## Polar metabolites and phospholipids in plasma of wild-type mice at 16 to 20 weeks (HILIC, positive mode)

CHCHD10 is a small mitochondrial intermembrane-space protein, and its S59L mutation causes myopathy, cardiomyopathy and ALS-spectrum disease. This plasma was taken by cardiac puncture into EDTA tubes from wild-type littermates of Chchd10 S59L knock-in mice, at an age before the mutants show symptoms. It was analysed with a targeted hydrophilic-interaction LC-MS panel in positive ion mode.

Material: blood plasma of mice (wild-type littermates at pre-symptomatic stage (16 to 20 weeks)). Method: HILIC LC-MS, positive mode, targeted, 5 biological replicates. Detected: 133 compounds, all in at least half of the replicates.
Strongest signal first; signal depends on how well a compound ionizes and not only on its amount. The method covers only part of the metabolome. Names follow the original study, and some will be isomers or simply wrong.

1. Betaine
2. LPC 16:0
3. Carnitine
4. PC 34:2
5. LPC 18:0
6. Acetylcarnitine
7. LPC 18:2
8. PC 36:2
9. Creatinine
10. PC 34:1
11. LPC 18:1
12. Taurine
13. Creatine
14. Proline
15. Glycerophosphocholine
16. PC 36:3
17. gamma-Linolenic acid
18. Nicotinamide
19. PAF C16
20. PC 36:1
21. Glutamine
22. Leucine or Norleucine
23. PC 36:4
24. Trigonelline
25. Histidine
26. Tryptophan
27. LPC 20:4
28. PC 38:6
29. Phenylalanine
30. CAR 2:0
31. Valine
32. Cytosine
33. Arginine
34. LPC 22:6
35. LPC 16:1
36. CAR 3:0
37. PC 32:0
38. Lysine
39. SM 34:1
40. Uracil
41. LPC 20:3
42. PC 34:3
43. Deoxycarnitine
44. PC 38:5
45. CAR 4:0
46. PC 35:2
47. PC 32:1
48. Alanine
49. Tyrosine
50. Citrulline
51. Pantothenic acid
52. 5-Aminopentanoic acid
53. LPC 18:3
54. Threonine
55. Methionine
56. PC 36:5
57. GABA
58. SM 42:2
59. SM 34:2
60. Sarcosine
61. Histamine
62. Urocanic acid
63. SM 42:3
64. PC 38:2
65. LPC 14:0
66. PC 40:6
67. Thiamine
68. LPC 20:0
69. CAR 5:0
70. Glutamic acid
71. N6,N6,N6-Trimethyllysine
72. Dihydrouracil
73. beta-Alanine
74. PC 35:1
75. CAR 14:0
76. Methylguanidine
77. 4-Hydroxyproline
78. Allantoin
79. Serine
80. Phosphocholine
81. PC 33:2
82. SM 33:1
83. Adenine
84. Methylhistidine | detected in 4 of 5
85. LPC 20:2
86. 3-Ureidopropionic acid
87. SM 34:0
88. Asparagine
89. Hippuric acid
90. LPE 16:0
91. PC 32:2
92. PC 35:3
93. SM 40:2
94. PC 40:7
95. Pyroglutamic acid
96. Uridine
97. PC 30:0
98. AMP
99. N-alpha-Acetyllysine
100. SM 36:2
101. CAR 12:0
102. Guanidinoacetic acid
103. LPE 18:2
104. SM 32:1
105. SM 41:2
106. SM 36:1
107. PC 37:4
108. LPC 22:1
109. LPC 18:4
110. Thymine
111. PC 33:0
112. Glycine
113. CAR 10:0
114. SM 38:2
115. Adenosine
116. Guanine
117. PC 31:0
118. CAR 8:0
119. 4-Imidazoleacetic acid
120. LPC 22:4
121. Anserine
122. Spermidine
123. SM 40:3
124. PAF C18
125. 3-Methyladenine
126. N-Acetylputrescine
127. Carnosine
128. LPC 19:1
129. Acetylcholine
130. SM 38:1
131. SM 35:1
132. SM 32:2
133. SM 39:1

Choline-containing lipids dominate the top of the list: lysophosphatidylcholines such as LPC 16:0 and 18:0 and diacyl phosphatidylcholines such as PC 34:2 and 36:2, which ionize strongly in positive mode. Betaine, free carnitine and acetylcarnitine also rank high, which fits the carnitine shuttle's role in fatty acid transport into mitochondria.